## Human HEK293T cell extract proteins captured by immobilized ubiquitin versus empty beads

Strep-tagged unmodified ubiquitin was immobilized on beads and incubated with whole-cell extract from HEK293T cells. Proteins that bound were identified by label-free mass spectrometry and compared with proteins retained by empty beads. Ubiquitin is recognized by a large set of activating enzymes, E2 conjugating enzymes, E3 ligases, deubiquitinases and ubiquitin receptors.

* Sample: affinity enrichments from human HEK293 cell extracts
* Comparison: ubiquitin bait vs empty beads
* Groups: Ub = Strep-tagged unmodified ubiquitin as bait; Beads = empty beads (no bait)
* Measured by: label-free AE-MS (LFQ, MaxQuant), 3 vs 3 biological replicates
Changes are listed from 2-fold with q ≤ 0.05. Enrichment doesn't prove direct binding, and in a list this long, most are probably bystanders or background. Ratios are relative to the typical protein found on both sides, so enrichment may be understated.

Of 376 proteins tested, 120 were enriched.

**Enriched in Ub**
* HUWE1, E3 ubiquitin-protein ligase HUWE1: 9700-fold, 3/3 agree
* WRNIP1, ATPase WRNIP1: 7500-fold, 3/3 agree
* USP5, Ubiquitin carboxyl-terminal hydrolase 5: 6400-fold, 3/3 agree
* OTUB1, Ubiquitin thioesterase OTUB1: 6100-fold, 3/3 agree
* UBR2, E3 ubiquitin-protein ligase UBR2: 4900-fold, 3/3 agree
* UBA1, Ubiquitin-like modifier-activating enzyme 1: 4600-fold, 3/3 agree
* HECTD1, E3 ubiquitin-protein ligase HECTD1: 4500-fold, 3/3 agree
* UCHL1, Ubiquitin carboxyl-terminal hydrolase isozyme L1: 2800-fold, 3/3 agree
* USP24, Ubiquitin carboxyl-terminal hydrolase 24: 1800-fold, 3/3 agree
* USP9X, Ubiquitin carboxyl-terminal hydrolase 9X: 1300-fold, 3/3 agree
* UCHL3, Ubiquitin carboxyl-terminal hydrolase isozyme L3: 1100-fold, 3/3 agree
* UBR1, E3 ubiquitin-protein ligase UBR1: 1000-fold, 3/3 agree
* UBE2D3/UBE2D2, Ubiquitin-conjugating enzyme E2 D3: 510-fold, 3/3 agree
* RAD18, E3 ubiquitin-protein ligase RAD18: 480-fold, 3/3 agree
* BAG6, Large proline-rich protein BAG6: 410-fold, 3/3 agree
* ARIH1, E3 ubiquitin-protein ligase ARIH1: 390-fold, 3/3 agree
* UBE2O, (E3-independent) E2 ubiquitin-conjugating enzyme: 290-fold, 3/3 agree
* UBE2L3/UBE2L5, Ubiquitin-conjugating enzyme E2 L3: 260-fold, 3/3 agree
* UBE2N/UBE2NL, Ubiquitin-conjugating enzyme E2 N: 220-fold, 3/3 agree
* CUL2, Cullin-2: 180-fold, 3/3 agree
* PSMC5, 26S proteasome regulatory subunit 8: 140-fold, 3/3 agree
* UBR5, E3 ubiquitin-protein ligase UBR5: 130-fold, 3/3 agree
* MAGED1, Melanoma-associated antigen D1: 120-fold, 3/3 agree
* BRCC3, Lys-63-specific deubiquitinase BRCC36: 120-fold, 3/3 agree
* OTUD5, OTU domain-containing protein 5: 120-fold, 3/3 agree
* UBL4A, Ubiquitin-like protein 4A: 110-fold, 3/3 agree
* USP15, Ubiquitin carboxyl-terminal hydrolase 15: 110-fold, 3/3 agree
* CUL3, Cullin-3: 110-fold, 3/3 agree
* UBE2S, Ubiquitin-conjugating enzyme E2 S: 100-fold, 3/3 agree
* UCHL5, Ubiquitin carboxyl-terminal hydrolase isozyme L5: 96-fold, 3/3 agree
* UBR4, E3 ubiquitin-protein ligase UBR4: 96-fold, 3/3 agree
* RNF20, E3 ubiquitin-protein ligase BRE1A: 83-fold, 3/3 agree
* PSMD12, 26S proteasome non-ATPase regulatory subunit 12: 82-fold, 3/3 agree
* PSMD13, 26S proteasome non-ATPase regulatory subunit 13: 70-fold, 3/3 agree
* UBE2T, Ubiquitin-conjugating enzyme E2 T: 68-fold, 3/3 agree
* PSMB5, Proteasome subunit beta type-5: 68-fold, 3/3 agree
* PSMC4, 26S proteasome regulatory subunit 6B: 68-fold, 3/3 agree
* PSMD14, 26S proteasome non-ATPase regulatory subunit 14: 65-fold, 3/3 agree
* UBE2C, Ubiquitin-conjugating enzyme E2 C: 62-fold, 3/3 agree
* RAD23B, UV excision repair protein RAD23 homolog B: 58-fold, 3/3 agree
* TCAF1, TRPM8 channel-associated factor 1: 55-fold, 3/3 agree
* PSMD3, 26S proteasome non-ATPase regulatory subunit 3: 53-fold, 3/3 agree
* HADHA, Trifunctional enzyme subunit alpha, mitochondrial: 47-fold, 3/3 agree
* RNF40, E3 ubiquitin-protein ligase BRE1B: 45-fold, 3/3 agree
* GET4, Golgi to ER traffic protein 4 homolog: 42-fold, 3/3 agree
* PSMC2, 26S proteasome regulatory subunit 7: 42-fold, 3/3 agree
* PSMC1, 26S proteasome regulatory subunit 4: 41-fold, 3/3 agree
* ABRAXAS2, BRISC complex subunit Abraxas 2: 40-fold, 3/3 agree
* PSMD7, 26S proteasome non-ATPase regulatory subunit 7: 40-fold, 3/3 agree
* BABAM2, BRISC and BRCA1-A complex member 2: 38-fold, 3/3 agree
* BABAM1, BRISC and BRCA1-A complex member 1: 37-fold, 3/3 agree
* PSMC6, 26S proteasome regulatory subunit 10B: 36-fold, 3/3 agree
* TIMM8B, Mitochondrial import inner membrane translocase subunit Tim8 B: 34-fold, 3/3 agree
* PSMD4, 26S proteasome non-ATPase regulatory subunit 4: 30-fold, 3/3 agree
* CS, Citrate synthase, mitochondrial: 30-fold, 3/3 agree
* CUL1, Cullin-1: 28-fold, 3/3 agree
* PSMD6, 26S proteasome non-ATPase regulatory subunit 6: 28-fold, 3/3 agree
* PSMD2, 26S proteasome non-ATPase regulatory subunit 2: 26-fold, 3/3 agree
* PSMC3, 26S proteasome regulatory subunit 6A: 25-fold, 3/3 agree
* GET3, ATPase GET3: 24-fold, 3/3 agree
* TIMM8A, Mitochondrial import inner membrane translocase subunit Tim8 A: 24-fold, 3/3 agree
* PSMD1, 26S proteasome non-ATPase regulatory subunit 1: 23-fold, 3/3 agree
* PSMD11, 26S proteasome non-ATPase regulatory subunit 11: 20-fold, 3/3 agree
* COPS5, COP9 signalosome complex subunit 5: 20-fold, 3/3 agree
* PSMA1, Proteasome subunit alpha type-1: 19-fold, 3/3 agree
* RANBP9, Ran-binding protein 9: 18-fold, 3/3 agree
* COPS4, COP9 signalosome complex subunit 4: 16-fold, 3/3 agree
* PSMA4, Proteasome subunit alpha type-4: 14-fold, 3/3 agree
* PSMB4, Proteasome subunit beta type-4: 13-fold, 3/3 agree
* PSMA3, Proteasome subunit alpha type-3: 13-fold, 3/3 agree
* PSMB7, Proteasome subunit beta type-7: 11-fold, 3/3 agree
* PSMB1, Proteasome subunit beta type-1: 11-fold, 3/3 agree
* PSMD10, 26S proteasome non-ATPase regulatory subunit 10: 11-fold, 3/3 agree
* COPS2, COP9 signalosome complex subunit 2: 11-fold, 3/3 agree
* ATRIP, ATR-interacting protein: 9.9-fold, 2/2 agree
* COPS6, COP9 signalosome complex subunit 6: 9.4-fold, 3/3 agree
* PSMA6, Proteasome subunit alpha type-6: 8.8-fold, 3/3 agree
* PSMA7, Proteasome subunit alpha type-7: 8.7-fold, 3/3 agree
* COPS3, COP9 signalosome complex subunit 3: 8.7-fold, 3/3 agree
* TIMM13, Mitochondrial import inner membrane translocase subunit Tim13: 8.3-fold, 3/3 agree
* WDR26, WD repeat-containing protein 26: 8.3-fold, 3/3 agree
* VCP, Transitional endoplasmic reticulum ATPase: 8.1-fold, 3/3 agree
* ELOB, Elongin-B: 8.1-fold, 3/3 agree
* GPS1, COP9 signalosome complex subunit 1: 7.9-fold, 3/3 agree
* HADHB, Trifunctional enzyme subunit beta, mitochondrial: 7.2-fold, 3/3 agree
* ELOC, Elongin-C: 7-fold, 3/3 agree
* UFD1, Ubiquitin recognition factor in ER-associated degradation protein 1: 6.8-fold, 2/2 agree
* PSMA5, Proteasome subunit alpha type-5: 6.6-fold, 3/3 agree
* PSMB3, Proteasome subunit beta type-3: 6.6-fold, 3/3 agree
* PSMB2, Proteasome subunit beta type-2: 6.1-fold, 3/3 agree
* USP7, Ubiquitin carboxyl-terminal hydrolase 7: 5.9-fold, 3/3 agree
* NPLOC4, Nuclear protein localization protein 4 homolog: 5.8-fold, 3/3 agree
* UBQLN1, Ubiquilin-1: 5.8-fold, 3/3 agree
* PSMA2, Proteasome subunit alpha type-2: 5-fold, 3/3 agree
* PSMF1, Proteasome inhibitor PI31 subunit: 5-fold, 3/3 agree
* ABHD10, Palmitoyl-protein thioesterase ABHD10, mitochondrial: 4.3-fold, 3/3 agree
* SQSTM1, Sequestosome-1: 3.7-fold, 2/2 agree
* ACLY, ATP-citrate synthase: 3.2-fold, 3/3 agree
* RPL24, Large ribosomal subunit protein eL24: 2.8-fold, 3/3 agree
* NAP1L1, Nucleosome assembly protein 1-like 1: 2.7-fold, 3/3 agree
* TUBA1C, Tubulin alpha-1C chain: 2.4-fold, 3/3 agree
* DDB1, DNA damage-binding protein 1: 2.2-fold, 3/3 agree

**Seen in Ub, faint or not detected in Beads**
* UBE2K, Ubiquitin-conjugating enzyme E2 K: 3/3 replicates
* UBE2E1, Ubiquitin-conjugating enzyme E2 E1: 3/3 replicates
* UBE2A, Ubiquitin-conjugating enzyme E2 A: 3/3 replicates
* DIABLO, Diablo IAP-binding mitochondrial protein: 3/3 replicates
* USP3, Ubiquitin carboxyl-terminal hydrolase 3: 3/3 replicates
* XIAP, E3 ubiquitin-protein ligase XIAP: 3/3 replicates
* BIRC2, Baculoviral IAP repeat-containing protein 2: 3/3 replicates
* CDC34, Ubiquitin-conjugating enzyme E2 R1: 3/3 replicates
* RNF220, E3 ubiquitin-protein ligase RNF220: 3/3 replicates
* HERC4, Probable E3 ubiquitin-protein ligase HERC4: 3/3 replicates
* RNF31, E3 ubiquitin-protein ligase RNF31: 3/3 replicates
* OTUD7B, OTU domain-containing protein 7B: 3/3 replicates
* KLHDC3, Kelch domain-containing protein 3: 3/3 replicates
* PJA2, E3 ubiquitin-protein ligase Praja-2: 3/3 replicates
* UBE3C, Ubiquitin-protein ligase E3C: 3/3 replicates
* SHARPIN, Sharpin: 3/3 replicates
* TOM1L2, TOM1-like protein 2: 3/3 replicates
* UBR3, E3 ubiquitin-protein ligase UBR3: 3/3 replicates

The list is dominated by the ubiquitin system: the E1 UBA1, E2s such as UBE2D, UBE2L3, UBE2N, UBE2K and CDC34, HECT and RING E3s including HUWE1, UBR1/2/5, ARIH1 and RNF31, and deubiquitinases such as USP5, OTUB1, USP9X and USP24. The IAP proteins XIAP and BIRC2 appear together with their antagonist DIABLO, probably as a complex. Proteasome regulatory subunits and the shuttle factor RAD23B are also captured.